== Mus musculus Irx2 (Iroquois-class homeodomain protein IRX-2) [P81066] ==

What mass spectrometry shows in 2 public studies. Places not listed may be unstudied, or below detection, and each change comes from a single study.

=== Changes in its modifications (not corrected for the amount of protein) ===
S187 phosphorylation (P81066): dexamethasone vs untreated, both insulin-stimulated, in mouse 3T3-L1 adipocytes differentiated in culture: 4.2x higher (n=4)
S187 phosphorylation (P81066): dexamethasone vs untreated, both unstimulated, in mouse 3T3-L1 adipocytes differentiated in culture: 5.9x higher (n=4)
S187 phosphorylation (P81066): HBSS starvation (1 h) vs fed DMEM, in ULK1-re-expressing cells, in ULK1/ULK2 double knockout mouse embryonic fibroblasts: 1.7x lower (n=5)
S253 phosphorylation (P81066): dexamethasone vs untreated, both insulin-stimulated, in mouse 3T3-L1 adipocytes differentiated in culture: 3.2x higher (n=4)
S253 phosphorylation (P81066): HBSS starvation (1 h) vs fed DMEM, in ULK1-re-expressing cells, in ULK1/ULK2 double knockout mouse embryonic fibroblasts: 1.6x lower (n=5)